Title: Mrps35 – Small ribosomal subunit protein mS35, Mus musculus

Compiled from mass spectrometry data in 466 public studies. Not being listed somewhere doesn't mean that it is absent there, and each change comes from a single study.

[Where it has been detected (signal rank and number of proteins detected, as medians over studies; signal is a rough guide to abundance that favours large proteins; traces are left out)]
  γδT17 cells: rank 670 of 6100 (1 study)
  colon epithelium (Mus musculus with Citrobacter rodentium): rank 1200 of 6300 (1 study)
  fetal liver HSPCs: rank 960 of 3800 (1 study)
  cultured hippocampal neurons: rank 1100 of 4400 (1 study)
  LLC cells: rank 1200 of 5500 (1 study)
  hepatocytes: rank 1400 of 6600 (3 studies, 950 to 2100)
  diaphragm: rank 1300 of 6100 (1 study)
  E0771 cells: rank 1300 of 6000 (1 study)
  cardiomyocytes: rank 1100 of 3900 (2 studies, 940 to 1200)
  cortico-hippocampal neurons: rank 1100 of 3800 (1 study)
  J774A.1 cells: rank 1400 of 5900 (1 study)
  intestinal organoids: rank 1300 of 4600 (3 studies, 910 to 2400)
  B16 cells: rank 1500 of 5600 (1 study)
  pancreatic cancer cells: rank 1700 of 7100 (1 study)
  kidney tubules: rank 1600 of 6100 (2 studies, 1400 to 1700)
  osteoclasts: rank 1200 of 3400 (1 study)
  pluripotent stem cells: rank 1700 of 7000 (1 study)
  GT1-7 cells: rank 1300 of 4200 (1 study)
  heart left ventricle: rank 1300 of 4200 (3 studies, 1100 to 1400)
  hematopoietic progenitor cells: rank 1700 of 6600 (1 study)
  preCFU-E bone marrow progenitors: rank 1400 of 4400 (1 study)
  B16-F10 cells: rank 1800 of 7400 (1 study)
  brown adipose tissue: rank 1400 of 4500 (10 studies, middle half 1200 to 1700)
  colon epithelial cells: rank 1500 of 4700 (5 studies, 870 to 2000)
  intestinal epithelial cells: rank 1800 of 7300 (1 study)
  blood progenitor cells: rank 2000 of 8300 (1 study)
  Neuro-2a cells: rank 1800 of 6900 (3 studies, 1200 to 2500)
  primary myoblasts: rank 1600 of 5000 (2 studies, 1300 to 1800)
  colon crypt stem cells: rank 890 of 1600 (1 study)
  macrophages: rank 1700 of 5500 (2 studies, 1200 to 2200)
  colon absorptive progenitor cells: rank 950 of 1600 (1 study)
  N9 microglia: rank 1900 of 6300 (1 study)
  CGR8 cells: rank 1800 of 6000 (1 study)
  left ventricle: rank 1700 of 4800 (5 studies, 1300 to 2200)
  cancer-associated fibroblasts: rank 1800 of 5500 (1 study)
  Hoxb8 progenitor cells: rank 1700 of 4800 (1 study)
  immortalized bone marrow-derived macrophages: rank 1600 of 4300 (4 studies, 1400 to 3400)
  right ventricle: rank 1800 of 4900 (3 studies, 1500 to 1900)
  Th17 cells: rank 2000 of 6000 (1 study)
  adipose tissue: rank 2100 of 6500 (1 study)
  NSC-34 cells: rank 2000 of 6300 (1 study)
  gastric epithelial cells: rank 1700 of 4400 (1 study)
  Pfa1 cells: rank 1600 of 4100 (1 study)
  liver-recruited macrophages: rank 1800 of 4600 (1 study)
  dorsal root ganglion: rank 2400 of 8800 (2 studies, 2100 to 2800)
  Y1 cells: rank 1500 of 3400 (1 study)
  KP-1 cells: rank 1600 of 3600 (1 study)
  small intestine epithelium: rank 1800 of 4900 (1 study)
  soleus muscle: rank 1800 of 4900 (4 studies, 1700 to 2700)
  heart: rank 1700 of 4100 (27 studies, middle half 1400 to 1900)
  ML-1 cells: rank 2200 of 7000 (1 study)
  muscle stem cells: rank 2200 of 6900 (1 study)
  BV-2 cells: rank 2100 of 6200 (3 studies, 2000 to 2900)
  LM3 cells: rank 2000 of 5800 (1 study)
  neuroblastoma tumor: rank 2500 of 8200 (2 studies, 2300 to 2600)
  jejunum: rank 2400 of 7600 (2 studies, 2100 to 2700)
  Purkinje cells: rank 1400 of 2600 (1 study)
  kidney: rank 2000 of 5100 (21 studies, middle half 1600 to 2200)
  MIN6 cells: rank 2600 of 8300 (1 study)
  liver: rank 2100 of 5100 (71 studies, middle half 1600 to 2600)
  MH22a cells: rank 2300 of 6300 (1 study)
  colon: rank 2600 of 8200 (4 studies, 2000 to 3400)
  NIH-3T3 cells: rank 2000 of 4900 (7 studies, 1500 to 3000)
  IMG microglial cells: rank 2600 of 7700 (2 studies, 2300 to 2900)
  preMegE bone marrow progenitors: rank 1900 of 4200 (1 study)
  mIMCD-3 cells: rank 2100 of 5100 (2 studies, 2000 to 2200)
  MutuDC cells: rank 2400 of 6400 (1 study)
  right atrium: rank 2200 of 5500 (2 studies, 1800 to 2700)
  BMA3.1A7 cells: rank 2200 of 5500 (1 study)
  CD8+ T cells: rank 2500 of 6700 (12 studies, middle half 2200 to 3400)
  naive CD8+ T cells: rank 2000 of 4300 (1 study)
  muscle: rank 1800 of 3500 (1 study)
  Hoxb8-FL cells: rank 1600 of 2600 (1 study)
  pancreatic cancer organoids: rank 2200 of 5100 (1 study)
  Hepa 1-6 cells: rank 2400 of 6100 (2 studies)
  fibroblasts: rank 2400 of 6400 (2 studies, 1500 to 3400)
  small cell lung cancer cells: rank 2300 of 5700 (1 study)
  quadriceps muscle: rank 2000 of 4200 (2 studies, 1100 to 2900)
  blastocyst: rank 2000 of 4200 (1 study)
  CD4+ T cells: rank 2700 of 7100 (6 studies, 1800 to 3700)
  primary neurons: rank 3100 of 9200 (1 study)
  cortical neurons: rank 2400 of 5500 (5 studies, 1400 to 3200)
  cecum: rank 2100 of 4200 (1 study)
  embryonic stem cells: rank 2300 of 4900 (24 studies, middle half 1800 to 2600)
  lymph node T cells: rank 2700 of 7000 (1 study)
  immortalized macrophages: rank 1900 of 3400 (2 studies, 1200 to 2600)
  KPK cells: rank 2000 of 3700 (1 study)
  iKras PDAC cells: rank 2300 of 5100 (1 study)
  MPC3 cells: rank 1600 of 2500 (1 study)
  kidney medullary cells: rank 2100 of 4200 (1 study)
  activated CD4+ T cells: rank 2200 of 4600 (2 studies, 1900 to 2500)
  T cells: rank 2600 of 6100 (3 studies, 1600 to 3100)
  cortical cultures: rank 2100 of 4200 (1 study)
  left atrium: rank 2400 of 5300 (2 studies, 1500 to 3200)
  glomerulus: rank 2400 of 5100 (4 studies, 1600 to 3200)
  spinal cord stem cell cultures: rank 2300 of 4900 (1 study)
  spermatocytes: rank 2800 of 7000 (1 study)
  anterior presomitic mesoderm: rank 2900 of 7500 (1 study)
  muscle satellite cells: rank 1700 of 2700 (1 study)
  posterior presomitic mesoderm: rank 2900 of 7400 (1 study)
  somites: rank 2900 of 7500 (1 study)
  heart infarct border zone: rank 1800 of 2900 (1 study)
  spinal cord neural stem cells: rank 2500 of 5400 (1 study)
  cortical cultures (Mus musculus with Human alphaherpesvirus 1): rank 2200 of 4100 (1 study)
  AML12 cells: rank 2200 of 4100 (3 studies, 2100 to 2300)
  calvarial osteoblasts: rank 2400 of 4800 (1 study)
  primary hepatocytes: rank 2400 of 4900 (2 studies, 2200 to 2600)
  spermatogonia: rank 2700 of 5900 (2 studies, 2600 to 2700)
  hippocampal neurons: rank 2900 of 7300 (2 studies, 1300 to 4600)
  skeletal muscle: rank 2200 of 4200 (6 studies, 1400 to 3500)
  Ba/F3 cells: rank 2400 of 4900 (3 studies, 2000 to 2500)
  embryonic fibroblasts: rank 2800 of 6400 (20 studies, middle half 2100 to 3300)
  C2C12 cells: rank 2900 of 7200 (1 study)
  Hoxb8-derived macrophages: rank 2500 of 5100 (2 studies, 2300 to 2700)
  RAW264.7 cells: rank 2500 of 5300 (3 studies, 1500 to 3700)
  mini-oocytes: rank 2700 of 6000 (1 study)
  Th2 cells: rank 3000 of 7200 (2 studies, 2600 to 3400)
  intestine: rank 3100 of 7600 (3 studies, 1700 to 4200)
  small intestine: rank 2800 of 6000 (2 studies, 2100 to 3400)
  tenocytes: rank 2800 of 6200 (1 study)
  bEnd.3 cells: rank 2600 of 5300 (2 studies, 2600 to 2700)
  tibialis anterior muscle: rank 2000 of 3000 (1 study)
  gastruloids: rank 2600 of 5000 (1 study)
  retinal progenitor cells: rank 2500 of 4700 (1 study)
  lung adenocarcinoma cells: rank 2700 of 5500 (1 study)
  B cells: rank 3100 of 6800 (2 studies, 3000 to 3100)
  neural stem cells: rank 3000 of 6500 (2 studies, 1700 to 4300)
  head: rank 2800 of 5800 (1 study)
  CLU177 cells: rank 2400 of 4100 (1 study)
  blood myeloid cells: rank 2900 of 6000 (1 study)
  tendon: rank 2300 of 3600 (1 study)
  brain endothelial cells: rank 2800 of 5500 (3 studies, 1400 to 4100)
  pancreatic epithelial cells: rank 2800 of 5400 (1 study)
  morula: rank 2200 of 3300 (1 study)
  embryo: rank 2900 of 5700 (1 study)
  hepatoma cells: rank 3600 of 8600 (1 study)
  proximal colon: rank 3000 of 5900 (1 study)
  bone marrow pro/pre-B cells: rank 2500 of 4200 (1 study)
  cytotoxic T cells: rank 3200 of 6600 (5 studies, 2500 to 3600)
  round spermatids: rank 3300 of 7000 (1 study)
  forebrain: rank 3400 of 7600 (1 study)
  embryonic cerebral cortex: rank 3100 of 6200 (2 studies, 2600 to 3700)
  cortical neurons (Mus musculus with West Nile virus): rank 2800 of 4800 (1 study)
  ileum: rank 3100 of 6100 (1 study)
  MEF cells: rank 2900 of 5100 (1 study)
  brain: rank 3300 of 6600 (21 studies, middle half 2700 to 3900)
  cerebral cortex: rank 3300 of 6700 (6 studies, 1800 to 4000)
  AML cells: rank 3000 of 5600 (1 study)
  distal colon: rank 3100 of 6000 (1 study)
  gastrocnemius muscle: rank 2600 of 4100 (3 studies, 2200 to 2700)
  intestinal crypts: rank 2600 of 4100 (1 study)
  natural killer cells: rank 2800 of 4600 (1 study)
  glomeruli: rank 4100 of 9700 (1 study)
  hypothalamus: rank 3400 of 6700 (2 studies, 2500 to 4300)
  marginal zone B cells: rank 2900 of 4900 (1 study)
  splenic marginal zone B cells: rank 2900 of 4900 (1 study)
  Paneth cells: rank 2800 of 4600 (1 study)
  cortical astrocytes: rank 3400 of 6500 (1 study)
  subcutaneous adipose tissue: rank 4000 of 8700 (1 study)
  spleen B cells: rank 3300 of 5900 (2 studies, 3200 to 3400)
  striatum: rank 3400 of 6100 (6 studies, 2200 to 4500)
  cultured microglia: rank 3600 of 7000 (1 study)
  Hoxb8-derived neutrophils: rank 2700 of 3900 (1 study)
  thymus: rank 3900 of 7800 (3 studies, 1900 to 5200)
  colon (Mus musculus with Citrobacter rodentium): rank 3000 of 4700 (1 study)
  prefrontal cortex: rank 3300 of 5600 (4 studies, 3200 to 4300)
  activated B cells: rank 3900 of 7800 (2 studies, 3100 to 4700)
  embryo head: rank 3900 of 7400 (1 study)
  visceral adipose tissue: rank 4200 of 8700 (1 study)
  thalamus: rank 4300 of 8800 (1 study)
  cardiac outflow tract: rank 3600 of 6200 (1 study)
  sciatic nerve: rank 3800 of 6700 (2 studies, 3500 to 4000)
  paw skin: rank 3900 of 6900 (2 studies, 3700 to 4100)
  bone marrow-derived macrophages: rank 3700 of 6300 (5 studies, 1900 to 4300)
  preosteoclasts: rank 3500 of 5600 (1 study)
  stomach: rank 4100 of 7700 (3 studies, 3300 to 4500)
  lung tumor: rank 3500 of 5500 (1 study)
  peritoneal mast cells: rank 3300 of 4700 (1 study)
  aorta: rank 3300 of 4800 (1 study)
  podocytes: rank 4200 of 7400 (1 study)
  spinal cord macrophages: rank 4500 of 8400 (1 study)
  spleen: rank 4400 of 8100 (7 studies, 2400 to 5400)
  large intestine: rank 4300 of 7300 (1 study)
  kidney glomerulus: rank 4700 of 8800 (1 study)
  gonadal white adipocytes: rank 4400 of 7600 (1 study)
  hippocampus: rank 4100 of 6300 (12 studies, middle half 2900 to 4400)
  splenic red pulp macrophages: rank 4200 of 6400 (1 study)
  ovary: rank 4300 of 6900 (2 studies, 4000 to 4700)
  astrocytes: rank 4400 of 6800 (2 studies, 3900 to 4800)
  pancreatic islets: rank 4400 of 7000 (2 studies, 3300 to 5500)
  testis: rank 4800 of 7800 (4 studies, 4100 to 5600)
  retina: rank 4700 of 7300 (3 studies, 2500 to 4900)
  pancreas: rank 4900 of 7900 (1 study)
  lung: rank 5200 of 8400 (5 studies, 1900 to 5900)
  lung fibroblasts: rank 5000 of 7100 (1 study)
  microglia: rank 5600 of 8500 (2 studies, 4900 to 6200)

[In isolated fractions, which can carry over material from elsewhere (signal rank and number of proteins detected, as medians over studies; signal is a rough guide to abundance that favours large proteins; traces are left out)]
  macrophages, ribosomes: rank 230 of 1400 (1 study)
  heart, mitochondria: rank 330 of 1500 (4 studies, 310 to 380)
  neocortex, 80S ribosomes: rank 480 of 2200 (1 study)
  brown adipose tissue, mitochondria: rank 700 of 4300 (1 study)
  neocortex, polysomes: rank 580 of 2000 (1 study)
  embryonic stem cells, nucleus: rank 1100 of 6700 (1 study)
  liver, nuclear extract: rank 1200 of 6500 (1 study)
  kidney, nuclear extract: rank 1200 of 7200 (1 study)
  brown adipocytes, mitochondria: rank 860 of 3200 (1 study)
  heart left ventricle, soluble fraction: rank 1400 of 5500 (1 study)
  small intestinal epithelial cells, membranes: rank 1600 of 6400 (1 study)
  bone marrow, membranes: rank 1900 of 8500 (1 study)
  mesothelial cells, membranes: rank 1600 of 6000 (1 study)
  liver, cytoplasm: rank 1700 of 6600 (1 study)

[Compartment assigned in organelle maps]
  mitochondrion: cortical neurons, E14TG2a cells, RAW264.7 cells

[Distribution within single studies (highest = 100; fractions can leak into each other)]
  kidney 100, thymus 21, lung 16, spleen 12
  BV-2 cells 100, cultured microglia 24, microglia 14
  kidney 100, liver 91, brain 42
  dorsal root ganglion 100, dorsal spinal cord 62, sciatic nerve 45, paw skin 34
  fractions of 4T1 cells: motile vesicles 100, blebbisomes 66, 2800 g pellet 9, large extracellular vesicles 3

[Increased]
  primary B cells from mouse lymph nodes, activated in culture | LPS + IL-4 stimulation vs naive | 1.7x (n=3)
  primary B cells from mouse lymph nodes | activated vs naive | 2x (n=3)
  CD19+ B cells sorted from lymph nodes of adult C57BL/6 mice | LPS and IL-4 (24 h) vs naive | 2x (n=3)
  B cells purified from lymph nodes of adult C57BL/6 mice | anti-CD40 (40 h) vs naive | 2.1x (n=3)
  B cells purified from lymph nodes of adult C57BL/6 mice | anti-CD40 + IL-4 (40 h) vs naive | 3x (n=3)
  B cells purified from lymph nodes of adult C57BL/6 mice | anti-IgM (40 h) vs naive | 2.9x (n=3)
  B cells purified from lymph nodes of adult C57BL/6 mice | anti-IgM + anti-CD40 (40 h) vs naive | 3.4x (n=3); this study has 2 more such comparisons
  blastocysts from C57BL/6J female x PWK/PhJ male mice, cultured in vitro from 8-cell embryos vs full-grown oocytes of C57BL/6J female mice | blastocyst vs full-grown oocyte | quantified only in Blastocyst (n=2)
  CD8+ T cells from wild-type mice | CD3/CD28 stimulation for 48 h vs not stimulated, Foxk1 knockout | 1.5x (n=4)
  mouse embryonic fibroblasts and early iPSC colonies during reprogramming with Yamanaka factors | CYLD-deficient vs wild-type, day 3 of reprogramming | 1.6x (n=3)
  mouse embryonic fibroblasts and early iPSC colonies during reprogramming with Yamanaka factors | CYLD-deficient vs wild-type, day 4 of reprogramming | 1.9x (n=3)
  mouse embryonic fibroblasts and early iPSC colonies during reprogramming with Yamanaka factors | day 3 vs day 0 of reprogramming, wild-type | 1.8x (n=3)
  ribosome-associated proteins enriched by RAPIDASH from mouse E14 embryonic stem cells vs ribosome-containing sucrose cushion pellet from mouse E14 embryonic stem cells | RAPIDASH eluate vs sucrose cushion pellet | 1.4x (n=3)
  gastrocnemius muscle of adult male mice | COX10 knockout vs wild type | 3.6x (n=3)
  Percoll-purified mitochondria from hearts of mice | Mterf4 knockout vs control | 4.9x (n=4)
  Percoll-purified mitochondria from hearts of mice | Lrpprc knockout vs control | 3.2x (n=3)
  Percoll-purified mitochondria from hearts of mice | Lrpprc knockout vs control at 7 weeks of age | 1.6x (n=4)
  left ventricular heart tissue of mice with cardiomyocyte-selective Rhot1/2 deletion or controls | cardiomyocyte Rhot1/2 knockout vs control, at 4 weeks of age | 1.5x (n=6)
  kidney of C57BL/6J mice | 4 weeks vs 1 week of age | 1.6x (n=10)
  liver of male C57BL/6 mice | NPLC0393 vs no NPLC0393, both with CCl4 | 1.4x (n=3)
  liver of mice | liver-specific Lonp1 knockout vs wild type | 1.8x (n=3)
  cytoplasmic fraction of livers from 3-month-old C57BL/6 mice | p62 T352A knock-in vs p62 wild type, both with hepatocyte Atg7 knockout | 1.9x
  oocyte-like cells (mini-oocytes) induced in culture from mouse embryonic stem cells vs fully grown oocytes collected from ovaries of mice | 4F mini-oocytes (day 21) vs in vivo fully grown oocytes | 4.5x (n=3)
  oocyte-like cells (mini-oocytes) induced in culture from mouse embryonic stem cells vs fully grown oocytes collected from ovaries of mice | 8F mini-oocytes (day 21) vs in vivo fully grown oocytes | 3.7x (n=3)
  naive CD4+ T cells purified from spleens of mice | 24 h activation with anti-CD3/CD28 vs resting, young mice | 2.7x (n=3)
  primary hepatocytes isolated from liver of adult male C57BL/6NTac mice and 2D-cultured vs liver of adult male C57BL/6NTac mice | 24 h 2D culture of primary hepatocytes vs whole liver | 3.2x (n=8)
  subcutaneous white adipose tissue of male C57BL/6J mice | cold (5 °C) vs thermoneutral (30 °C), 3 weeks | 3.1x (n=5)

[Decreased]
  3T3-L1 adipocytes differentiated in culture | Lactobacillus reuteri lysate vs untreated, day 8 of differentiation | 1.9x (n=4)
  in vitro activated cytotoxic T lymphocytes from mouse, maintained in IL-2 | Usp30 knockout vs wild type, IL-2 maintained | 5x (n=4)
  in vitro activated cytotoxic T lymphocytes from mouse, maintained in IL-2 | Usp30 knockout vs wild type, both restimulated with anti-CD3 for 4.5 h | 5.8x (n=4)
  in vitro activated cytotoxic T lymphocytes from mouse, maintained in IL-2 | Usp30 knockout vs wild type, both restimulated with anti-CD3 for 4.5 h plus cycloheximide | 4.2x (n=4)
  mouse embryonic fibroblasts | 1.5 mM IMT (48 h) vs untreated control | 7.5x (n=4)
  ultrapure mitochondria isolated from hearts of 17-week-old mice | Ssbp1 knockout vs control | 1.6x (n=5)
  Percoll-purified mitochondria from hearts of mice | Polrmt knockout vs control | 13x (n=9)
  Percoll-purified mitochondria from hearts of mice | Twnk knockout vs control | 8.9x (n=3)
  neutrophils differentiated from mouse Hoxb8 cells for 4 days vs mouse Hoxb8 cell-derived progenitors, before differentiation | day 4 neutrophils vs day 0 progenitors, control cells | 2.3x (n=3)
  kidney of adult mice | unilateral ureteral obstruction vs sham operation | quantified only in Sham (n=5)
  liver tissue of adult male C57BL/6N mice on a chow diet | IMT vs vehicle, both on a chow diet | 4.3x (n=3)
  liver tissue of adult male C57BL/6N mice on a high-fat diet | IMT vs vehicle, both on a high-fat diet | 4.6x (n=3)
  ultrapure mitochondria isolated from liver of adult male C57BL/6N mice on a chow diet | IMT vs vehicle, both on a chow diet | 4.9x (n=3)
  ultrapure mitochondria isolated from liver of adult male C57BL/6N mice on a high-fat diet | IMT vs vehicle, both on a high-fat diet | 5.7x (n=3)
  liver of mice | advanced NASH (fibrotic) vs normal | 3x (n=8)
  cytoplasmic fraction of livers from 3-month-old C57BL/6 mice | hepatocyte-specific Atg7 knockout vs control | 1.9x
  mouse macrophages in culture | Neisseria OMVs (50 µg/mL, 24 h) vs PBS | 6.9x (n=3)
  mouse NIH-3T3 fibroblasts | valinomycin vs vehicle | 3.8x (n=3)
  oocytes isolated from mouse ovaries | postnatal day 5 vs day 2 | 2.1x (n=6)
  oocytes isolated from mouse ovaries | postnatal day 15 vs day 10 | 4.1x (n=6)
  phagosomes isolated from RAW264.7 mouse macrophages | IFN-γ activation vs resting | 2.5x (n=3)
  right ventricle of mice | Pkp2 conditional knockout vs control | 1.5x (n=5)
  skeletal muscle of C57BL/6N mice | CAG-TFAM overexpression vs control | 3.7x (n=4)

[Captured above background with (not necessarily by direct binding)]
  APEX2 proximity-labelling streptavidin pull-downs from mouse C2C12 myoblasts | Twinkle-APEX2 vs empty vector | quantified only in Twinkle-APEX2 (n=3)
  EU-RNA click-chemistry pull-downs from mouse embryonic stem cells | EU-labelled vs no-EU control, 0 h of NANOG degradation | quantified only in EU 0 h (n=3)
  EU-RNA click-chemistry pull-downs from mouse embryonic stem cells | EU-labelled vs no-EU control, 2 h of NANOG degradation | quantified only in EU 2 h (n=3)
  EU-RNA click-chemistry pull-downs from mouse embryonic stem cells | EU-labelled vs no-EU control, 6 h of NANOG degradation | quantified only in EU 6 h (n=3)
  streptavidin pull-downs of TurboID-biotinylated proteins from hippocampus-cortex of adult C57BL/6J mice expressing TurboID in neurons after 5 days of biotin in drinking water | BIN1 isoform 1-TurboID vs cytosolic TurboID proximity labeling | 2.9x (n=9)
  streptavidin pull-downs of TurboID-biotinylated proteins from mouse N2a neuroblastoma cells stably expressing TurboID, labelled with 50 µM biotin for 30 min | BIN1 isoform 1-TurboID vs cytosolic TurboID proximity labeling | 14x (n=3)
  antibody-guided proximity-labeling pull-downs from mouse RAW264.7 macrophage cells | SSBP1 antibody vs PABPC1 antibody | 2.7x (n=3)
  streptavidin pull-downs of biotinylated proteins from mouse RAW264.7 macrophage cells expressing TurboID | TurboID-TTP pull-down vs TurboID alone, both after LPS for 4 h | 4.7x (n=3)

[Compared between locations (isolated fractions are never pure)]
  extracellular vesicles from mouse 4T1 breast cancer cells | MoVes vs large EVs | 23x higher (n=3)
  Mus musculus | secretory progenitors and deep crypt secretory cells vs stem cells | 2.3x lower (n=3)
  Mus musculus | dorsal spinal cord vs dorsal root ganglia | 1.5x lower (n=6)
  Mus musculus mitochondria | heart vs brown adipose tissue | 2.3x lower (n=5)
  Mus musculus mitochondria | heart vs skeletal muscle mitochondria, fed | 2.9x higher (n=5)
  Mus musculus | kidney vs brain | 2.3x higher (n=2)
  Mus musculus | liver vs brain | 2.1x higher (n=2)
  Mus musculus | lung vs kidney | 7x lower (n=3)
  Mus musculus nuclear extract | lung vs liver, ZT7 | 2.6x lower (n=3)
  Mus musculus nuclear extract | lung vs liver, ZT10 | 6.4x lower (n=3)
  Mus musculus | preCFU-E vs preMegE, both wild type | 1.8x higher (n=3)
  Mus musculus | thymus vs spleen | 1.5x higher (n=3)